**Trypanosoma brucei Tb927.1.3010 – mRNA processing protein, putative**

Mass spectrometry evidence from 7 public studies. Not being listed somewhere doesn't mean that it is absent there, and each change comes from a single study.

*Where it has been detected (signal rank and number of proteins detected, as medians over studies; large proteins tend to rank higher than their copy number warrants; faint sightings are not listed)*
- cultured cells; no. 2000 of 3700 (3 studies, 1700 to 2400)
- bloodstream form; no. 2300 of 3900 (1 study)
- bloodstream-form parasites (Trypanosoma brucei brucei with Mus musculus); no. 3500 of 5300 (1 study)

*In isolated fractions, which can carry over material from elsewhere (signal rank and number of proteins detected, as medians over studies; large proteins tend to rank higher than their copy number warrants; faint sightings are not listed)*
- cultured cells, mitochondria-enriched fraction; no. 480 of 3000 (2 studies, 420 to 530)